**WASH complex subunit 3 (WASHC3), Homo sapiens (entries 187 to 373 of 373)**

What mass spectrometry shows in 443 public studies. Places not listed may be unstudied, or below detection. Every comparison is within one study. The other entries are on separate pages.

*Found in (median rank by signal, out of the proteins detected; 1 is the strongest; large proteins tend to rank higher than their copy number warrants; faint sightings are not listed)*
COR-L24 cells	no. 4200 of 8500 (1 study)
dental pulp stem cells	no. 3000 of 4400 (1 study)
MV4-11 cells	no. 3800 of 7000 (4 studies, 3200 to 4500)
A2780 cells	no. 3900 of 7300 (1 study)
esophagus	no. 3500 of 5900 (2 studies, 3200 to 3900)
low-grade serous ovarian carcinoma cell lines	no. 3400 of 5500 (1 study)
carotid atherosclerotic plaque	no. 3100 of 4400 (1 study)
lung	no. 4300 of 8800 (3 studies, 2900 to 5200)
HaCaT cells (Homo sapiens with Human alphaherpesvirus 1)	no. 3800 of 6600 (1 study)
iPSC-derived neural cells	no. 4200 of 8300 (1 study)
kidney	no. 3400 of 5400 (2 studies, 3100 to 3800)
pancreatic tumor	no. 4200 of 8200 (2 studies, 4200 to 4300)
glioma stem cells	no. 4300 of 8500 (2 studies, 3600 to 5000)
A549 cells (Homo sapiens with Human adenovirus C serotype 5)	no. 3500 of 5600 (1 study)
SK-N-SH cells (Homo sapiens with Severe acute respiratory syndrome coronavirus 2)	no. 3200 of 4600 (1 study)
breast tumor	no. 3800 of 6700 (1 study)
LP-1 cells	no. 4200 of 8100 (1 study)
T2 cells	no. 3200 of 4700 (1 study)
BT-474 cells	no. 3700 of 6100 (3 studies, 3100 to 5000)
GAMG cells	no. 3900 of 7000 (2 studies, 3800 to 4000)
SH-SY5Y cells	no. 4100 of 7500 (8 studies, middle half 3900 to 4600)
NCI-H2030 cells	no. 4200 of 7900 (1 study)
LGG275 astrocytoma cells	no. 3500 of 5300 (1 study)
HFF-1 cells	no. 3500 of 5400 (3 studies, 2600 to 3900)
HT-1080 cells	no. 4300 of 8200 (3 studies, 3400 to 5600)
renal proximal tubular epithelial cells	no. 4100 of 7500 (1 study)
colon organoids	no. 4100 of 7500 (1 study)
prefrontal cortex	no. 4400 of 8500 (1 study)
HFFF-TERT fibroblasts (Homo sapiens with human cytomegalovirus)	no. 4100 of 7300 (1 study)
neural stem cells	no. 4400 of 8400 (2 studies, 4100 to 4700)
A375 cells	no. 4300 of 8000 (4 studies, 3100 to 5000)
HEK293 Flp-In cells	no. 4400 of 8400 (1 study)
NALM-6 cells	no. 4300 of 8100 (1 study)
MCF7 and T47D cells	no. 4100 of 7400 (1 study)
peripheral blood AML blasts	no. 3600 of 5500 (1 study)
SKOV3-IP1 cells	no. 3800 of 6300 (1 study)
urothelial cells	no. 4200 of 7500 (1 study)
mesangial cells	no. 4000 of 6800 (1 study)
peripheral blood leukemia cells	no. 3600 of 5600 (3 studies, 3400 to 3800)
HMy2.C1R cells	no. 4300 of 7700 (1 study)
ovarian tumor	no. 4400 of 8100 (2 studies, 4300 to 4400)
anterior lens capsule	no. 3600 of 5500 (1 study)
RC-K8 cells	no. 4300 of 7800 (1 study)
renal proximal tubular epithelial cells (Homo sapiens with BK polyomavirus)	no. 4200 of 7500 (1 study)
luminal progenitor cells	no. 3700 of 5800 (1 study)
SW1990 cells	no. 4100 of 7000 (1 study)
HPAF-II cells	no. 3400 of 4900 (1 study)
HL-60 cells	no. 3700 of 5600 (2 studies, 3600 to 3700)
urothelial cells (Homo sapiens with BK polyomavirus)	no. 4300 of 7500 (1 study)
Flp-In T-REx 293 cells	no. 4500 of 8300 (1 study)
NCI-H1568 cells	no. 4200 of 7200 (1 study)
skin tumor	no. 4000 of 6500 (1 study)
cardiac organoids	no. 4000 of 6600 (1 study)
cervical squamous cell carcinoma cells	no. 4000 of 6300 (1 study)
HepG2 cells	no. 4400 of 7800 (7 studies, 2100 to 5200)
MDA-MB-231-LM2 cells	no. 3700 of 5600 (1 study)
1BR3-hTERT cells	no. 4300 of 7400 (1 study)
HPAC cells	no. 3900 of 6100 (1 study)
HUVEC-CS cells	no. 3900 of 5900 (1 study)
CD34+ hematopoietic stem/progenitor cells	no. 4200 of 7000 (1 study)
iPSC-derived neurons	no. 4100 of 6800 (2 studies, 3900 to 4300)
GP2d cells	no. 3900 of 6200 (1 study)
mesenchymal stem cells	no. 4200 of 6900 (2 studies, 3900 to 4400)
HFFF2 cells	no. 4100 of 6700 (1 study)
RCC4 cells	no. 4000 of 6300 (1 study)
choroid plexus organoids	no. 4000 of 6300 (1 study)
KYSE-270 cells	no. 4600 of 8300 (1 study)
OECM-1 cells	no. 4200 of 6700 (1 study)
Panc 10.05 cells	no. 3800 of 5500 (1 study)
transplanted colon organoids	no. 4200 of 6700 (1 study)
U1 cells (Homo sapiens with Human immunodeficiency virus 1)	no. 4200 of 6400 (1 study)
TEX cells	no. 4300 of 6800 (1 study)
cancer cell lines	no. 4300 of 6900 (2 studies, 4300 to 4400)
MOLT-4 cells	no. 4100 of 6100 (1 study)
KM12C cells	no. 4300 of 6800 (1 study)
293T cells	no. 4500 of 7600 (1 study)
liver	no. 4400 of 7000 (2 studies, 3300 to 5400)
fibroblasts (Homo sapiens with Human betaherpesvirus 5)	no. 4300 of 6900 (1 study)
head and neck squamous cell carcinoma tumor	no. 5000 of 9200 (1 study)
LS174T cells	no. 4100 of 6000 (1 study)
AML cells	no. 4200 of 6300 (2 studies, 3900 to 4400)
Ramos cells	no. 4300 of 6600 (1 study)
A549 cells (Homo sapiens with Influenza A virus)	no. 4900 of 8600 (3 studies, 3000 to 5000)
293T cells (Homo sapiens with Severe acute respiratory syndrome coronavirus 2)	no. 4600 of 7600 (1 study)
colorectal cancer organoids	no. 4200 of 6200 (1 study)
TT cells	no. 4800 of 8100 (1 study)
PSN1 cells	no. 5000 of 8900 (1 study)
fibroblasts (Homo sapiens with human cytomegalovirus)	no. 4300 of 6600 (1 study)
HEK293 cells	no. 4700 of 7600 (18 studies, middle half 4000 to 4900)
jejunal enteroids	no. 4400 of 6700 (1 study)
NCI-H929 cells	no. 5000 of 8500 (1 study)
SW1463 cells	no. 5000 of 8600 (1 study)
neural progenitor cells	no. 4600 of 7300 (3 studies, 3200 to 5100)
SNU-C5 cells	no. 4900 of 8000 (1 study)
SNU-C5 cells (Homo sapiens with Escherichia coli)	no. 5300 of 9100 (1 study)
AGS cells	no. 4400 of 6400 (2 studies, 3500 to 5300)
valve interstitial cells	no. 4800 of 7600 (1 study)
JJN-3 cells	no. 5100 of 8400 (1 study)
embryoid bodies	no. 5300 of 9000 (1 study)
KM12SM cells	no. 4600 of 6700 (1 study)
induced pluripotent stem cells	no. 4900 of 7500 (2 studies, 4600 to 5100)
HFFF2 cells (Homo sapiens with Human betaherpesvirus 5)	no. 4600 of 6800 (1 study)
KM12 cells	no. 4600 of 6700 (1 study)
medulloblastoma	no. 4900 of 7700 (2 studies, 4200 to 5700)
MEL202 R625G-DEG cells	no. 5000 of 7900 (1 study)
liver metastasis	no. 4800 of 7000 (1 study)
WM239A cells	no. 4800 of 7200 (1 study)
pancreatic islets	no. 4800 of 6900 (1 study)
iPSC-derived dopaminergic neurons	no. 5400 of 8800 (1 study)
BT-549 cells	no. 5000 of 7500 (1 study)
iPSC-derived neuronal cells	no. 5100 of 7600 (1 study)
gastric cancer cell lines	no. 5000 of 7500 (1 study)
BT-20 cells	no. 5300 of 8100 (1 study)
embryonic stem cells	no. 5600 of 9000 (3 studies, 3400 to 6100)
RKO cells	no. 5100 of 7400 (1 study)
MDA-MB-468 cells	no. 6200 of 11000 (1 study)
HCT116 cells	no. 5700 of 8800 (4 studies, 3500 to 6600)
medulloblastoma tumor	no. 5700 of 8300 (1 study)
Merkel cell carcinoma xenograft tumor (Homo sapiens with Mus musculus)	no. 6500 of 11000 (1 study)
T-REx-293 cells	no. 6000 of 8900 (1 study)
LS180 cells	no. 6900 of 11000 (1 study)

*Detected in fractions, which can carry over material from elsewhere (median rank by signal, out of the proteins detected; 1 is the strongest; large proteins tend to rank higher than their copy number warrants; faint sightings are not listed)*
P493-6 cells, membranes	no. 710 of 2700 (1 study)
naive pluripotent stem cells, chromatin	no. 1500 of 5600 (1 study)
engineered vascular tissue, soluble extract	no. 2100 of 8100 (1 study)

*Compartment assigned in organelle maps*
cytosol (UniProt gives early endosome)	iNeurons, A549 cells

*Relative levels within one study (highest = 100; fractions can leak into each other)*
HCC38 cells 100, MDA-MB-157 cells 93, T47D cells 85, HCC1419 cells 78, down to CAL-51 cells 55
foreskin fibroblasts 100, embryoid bodies 35, induced pluripotent stem cells 33
foreskin fibroblasts 100, embryoid bodies 47, embryonic stem cells 40
foreskin fibroblasts 100, embryoid bodies 61, embryonic stem cells 37
SK-MEL-3 cells 100, G-361 cells 94, RPMI-7951 cells 93, A375 cells 86, down to SK-MEL-1 cells 44
COR-L24 cells 100, TT cells 63, KYSE-270 cells 62, SU.86.86 cells 19
HUVEC 100, iPSC-derived endothelial cells 74, induced pluripotent stem cells 27
MCF7 cells 100, SK-MEL-2 cells 89, BLM cells 81, SK-MEL-147 cells 70, down to K562 cells 41
PLC/PRF/5 cells 100, HLF cells 75, HuH-1 cells 74, Huh7 cells 69, down to PH5CH-LTm cells 10
fractions of neural stem cells: cytosol 100, whole 90, nucleus 46

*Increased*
hESC-macrophage engraftment vs no macrophages, day 3, in engineered cardiac microtissues from human embryonic stem cell-derived cardiomyocytes and fibroblasts: 1.9-fold (n=7)
embryoid body differentiation vs undifferentiated stem cells, in embryoid bodies differentiated from human HS980 embryonic stem cells vs human HS980 embryonic stem cells: 1.6-fold (n=3)
sodium butyrate plus IL-5 (5 days) vs undifferentiated, in human HL-60 clone 15 cells: 2.6-fold (n=4)
replicative senescent vs proliferative, in NP-40-insoluble fraction of human IMR90 lung fibroblasts: 1.8-fold (n=4)
Inflachromene (5 days) vs untreated, in proliferative early-passage human IMR90 lung fibroblasts: 1.6-fold (n=3)
day 1 vs day 0 of neuronal differentiation, in H9 human embryonic stem cells differentiating into induced neurons by NGN2 induction: 1.7-fold (n=2)
day 2 vs day 0 of neuronal differentiation, in H9 human embryonic stem cells differentiating into induced neurons by NGN2 induction: 2.3-fold (n=2)
day 4 vs day 0 of neuronal differentiation, in H9 human embryonic stem cells differentiating into induced neurons by NGN2 induction: 2.5-fold (n=2)
day 6 vs day 0 of neuronal differentiation, in H9 human embryonic stem cells differentiating into induced neurons by NGN2 induction: 2.7-fold (n=2); this study has 3 more such comparisons
day 7 of neuronal induction vs undifferentiated iPSCs, in human iPSC-derived cells carrying doxycycline-inducible NGN2, cultured feeder-free: 2.6-fold (n=3)
day 14 of neuronal induction vs undifferentiated iPSCs, in human iPSC-derived cells carrying doxycycline-inducible NGN2, cultured feeder-free: 1.7-fold (n=3)
iPSC-derived endothelial cells (day 21) vs undifferentiated iPSCs, in human iPSC-derived endothelial cells vs human induced pluripotent stem cells: 2.5-fold (n=3)
day 3 of neuronal differentiation vs undifferentiated iPSCs, in human KOLF2.1J iPSCs differentiated into neurons in culture: 2.2-fold (n=5)
day 3 vs day 0 of doxycycline-induced NGN3 differentiation, in human NGN3-inducible iPSC-derived neurons (NGN3m line) differentiated in culture: quantified only in Day 3 (n=3)
day 5 vs day 0 of doxycycline-induced NGN3 differentiation, in human NGN3-inducible iPSC-derived neurons (NGN3m line) differentiated in culture: quantified only in Day 5 (n=3)
HSV-1 (MOI 1, 5 days) vs mock infection, in human iPSC-derived (KOLF2.1J) neurons differentiated for 21 days: 1.6-fold (n=3)
TGF-β1 (10 days) vs untreated, in human MCF10A cells: 1.4-fold (n=2)
cisplatin-resistant vs cisplatin-sensitive, in human MDA-MB-231 triple-negative breast cancer cells: 1.6-fold (n=3)
Zika virus Pf13 (48 h) vs mock-infected, in human primary myoblasts from quadriceps muscle: quantified only in Pf13 48 h (n=3)
day 3 vs day 0 of neuronal induction, 2D culture, in human ReNcell neural stem cells differentiated into neurons: 1.5-fold (n=2)
day 8 vs day 0 of neuronal induction, 2D culture, in human ReNcell neural stem cells differentiated into neurons: 1.6-fold (n=2)
day 18 vs day 0 of neuronal induction, 2D culture, in human ReNcell neural stem cells differentiated into neurons: 1.8-fold (n=2)
MZ1-resistant vs parental, in human SUM159 breast cancer cells: 1.6-fold (n=4)

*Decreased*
prototypic OROV BeAn infection vs mock, in brain organoids derived from human induced pluripotent stem cells: 2.5-fold (n=3)
rosiglitazone vs solvent control, in adipocytes differentiated in culture from stromal vascular fraction cells of human subcutaneous adipose tissue: 1.8-fold (n=7)
doxycycline-induced EWSR1-ERG knockdown vs untreated, in human EW-3 Ewing sarcoma cells with doxycycline-inducible EWSR1-ERG shRNA: 1.7-fold (n=3)
BI03058451 (1 µM, 24 h) vs DMSO, in human HEK293 cells: 1.4-fold (n=3)
cycloheximide (100 µg/ml, 24 h) vs DMSO, in human HEK293 cells: 1.4-fold (n=3)
CC-885 (1 µM, 24 h) vs DMSO, in human HEK293 cells: 1.3-fold (n=3)
HCMV infection (48 h) vs mock, in ZAP knockout cells, in human HFF-1 foreskin fibroblasts: 1.8-fold (n=4)
narciclasine (24 h) vs DMSO, in human HMC3 microglial cells: 1.6-fold (n=3)
iPSC 201B7 vs parental dermal fibroblasts, in human induced pluripotent stem cells 201B7 vs human dermal fibroblasts HDF1388 in culture: 5.5-fold (n=3)
FT709 (10 µM, 24 h) vs DMSO, in human MiaPaCa-2 pancreatic cancer cells: 1.5-fold (n=6)
WEHI-092 (10 µM, 24 h) vs DMSO, in human MiaPaCa-2 pancreatic cancer cells: 1.5-fold (n=5)
100 nM crenolanib vs DMSO control, in human MOLM-14 acute myeloid leukemia cells: 1.6-fold (n=3)
crenolanib plus HPI-1 combination vs DMSO control, in human MOLM-14 acute myeloid leukemia cells: 1.3-fold (n=3)
100 nM IMP1088 for 18 h vs DMSO, in membrane proteins enriched by Triton X-114 phase separation from human P493-6 cells: 1.8-fold (n=4)
signet ring carcinoma cells vs non-cancerous epithelial cells, in laser-microdissected cells from formalin-fixed prostate tissue of a patient with signet ring cell carcinoma: 2.1-fold (n=3)
H2O2 (60 min) vs untreated, in chromatin fraction of human U2OS cells: quantified only in untreated (n=4)
reconditioning with whole blood vs decellularized, in tissue-engineered human veins: 1.6-fold (n=15)

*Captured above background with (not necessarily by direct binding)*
RAF1 catalytic domain-TurboID vs GFP-TurboID, both in full medium, in streptavidin pull-downs of biotinylated proteins from human cells with doxycycline-inducible TurboID fusions: 2.2-fold (n=3)
TurboID-TMEM192 vs cytosolic TurboID-NES, both after starvation and replenishment, in streptavidin pull-downs of biotinylated proteins from human Flp-In T-REx 293 cells expressing TurboID fusions: quantified only in TMEM192 replenished (n=3)
miniTurbo-CSNK1G3 (30 min biotin) vs miniTurbo-V5 alone (60 min biotin), in streptavidin pull-downs from human HEK293T cells: quantified only in CK1γ3 bait (n=3)
PSMA4-BirA* pull-down vs BirA* alone, in streptavidin pull-downs from human HEK293T (Flp-In T-REx 293) cells with tetracycline-induced expression of the biotin ligase BirA*, grown with biotin: 2.9-fold (n=4)
IFNAR1-TurboID vs Lyn11-GFP-TurboID, both with IFN-α2 for 60 min, in streptavidin pull-downs of biotinylated proteins from human MRC-5/hTERT lung fibroblasts expressing TurboID fusions: quantified only in IFNAR1 60 min (n=3)

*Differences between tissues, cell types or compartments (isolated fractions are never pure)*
isolated cerebral vessels vs bulk cortical tissue, in cortical brain tissue of healthy adult humans: 2.9-fold lower (n=4)
fibroblasts vs iPSCs, in Homo sapiens: 2.9-fold higher (n=3)
foreskin fibroblasts vs H9 embryonic stem cells, in Homo sapiens: 2.5-fold higher (n=3)
foreskin fibroblasts vs HS980 embryonic stem cells, in Homo sapiens: 2.7-fold higher (n=3)
HUVECs vs iPSCs, in Homo sapiens: 3.6-fold higher (n=3)
nucleus vs whole cell input, in human neural stem cells: 2-fold lower (n=4)
nucleus vs cytosol, in human neural stem cells: 2.2-fold lower (n=4)